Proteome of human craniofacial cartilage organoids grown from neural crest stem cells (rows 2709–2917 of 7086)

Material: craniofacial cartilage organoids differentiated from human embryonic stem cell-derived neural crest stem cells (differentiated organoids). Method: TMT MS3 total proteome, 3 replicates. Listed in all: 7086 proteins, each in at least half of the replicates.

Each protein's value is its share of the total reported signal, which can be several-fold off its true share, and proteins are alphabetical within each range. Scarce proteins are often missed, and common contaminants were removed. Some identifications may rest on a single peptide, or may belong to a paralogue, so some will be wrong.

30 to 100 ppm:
AARS2
ABI3BP
ACAA1
ACTL6A
AGA
AKAP8
ALDH3A1
ALG6
ALG8
ARHGEF10
ARL4C
ARL6
ATL1
ATP1A2
ATP1B4
ATRN
BAG2
BBS4
BICD1
C1S
CALB2
CALCOCO1
CAPN6
CAPNS1
CAV3
CCDC6
CCNK
CD109
CDH4
CDK2
CENPC
CERS5
CHST3
CILP
CLN8
CNOT10
CNPY2
COL4A1
CPEB4
CPSF4
CPSF6
CPZ
CRBN
CRK
CSRP2
CUTA
CWC22
CYBC1
CYBRD1
DCTN6
DDT
DDX39A
DHRS1
DNAH10
DNAJB6
DNPEP
DOCK11
DYNC2H1
EBNA1BP2
ECHDC1
EDC3
EHBP1
EI24
ELMO2
ELOC
EMC8
EML2
EPHA7
EPN1
EXOSC3
FAM98A
FBXL20
FIBIN
FIG4
FIS1
FNDC3A
FZD1
GABPA
GALC
GLE1
GNE
GPT2
GRIA1
GRWD1
GTF3C3
GTF3C5
GULP1
GYG1
HDAC8
HDGFL3
HM13
HMGN2
HPF1
HRC
HTT
IGBP1
INPP5B
INTS13
IPO4
IQSEC1
ITCH
ITGA1
JAM3
KIN
KPNA1
LDAH
LRRFIP1
LUC7L
LZIC
MARK2
MCEE
METTL16
MICU1
MMAB
MRPL2
MRPL28
MRPL51
MRPS33
MRTO4
MYOM1
NAA40
NAGA
NDRG3
NDUFAF7
NDUFB5
NEDD4
NF1
NFIA
NRCAM
NRM
NUBPL
ORC3
PCSK1
PDXDC1
PHRF1
PIK3R4
PIP4K2C
PKN1
PMS2
PON2
PPFIA1
PPFIBP1
PPIL4
PPM1A
PPOX
PPP4R1
PSMB2
PSME4
PTGR2
QRICH1
RAB12
RAB34
RAB39B
RAB9B
RABL6
RAE1
RB1
RBM17
RBM5
RBMS1
RCBTB2
RENBP
RETSAT
RIOX1
RPAP3
RXRB
SCAI
SDSL
SEC11C
SF3B6
SIRT3
SLC12A4
SLC29A1
SLC9A1
SMAD2
SMARCAD1
SMG8
SNX14
SRCAP
ST7
TACO1
TAGLN3
TAP2
TBCEL
TGFBRAP1
TMEM181
TMEM19
TMEM35A
TNNT3
TOMM22
TOR1AIP1
TOR1AIP2
TRAF3
TTC1
TTC28
TTC9C
TUBGCP3
UBE2V1
UBR1
UEVLD
UPRT
VAV2
VPS13A
VPS39
WASF2
WDCP
WDR7
YIPF1
ZFP91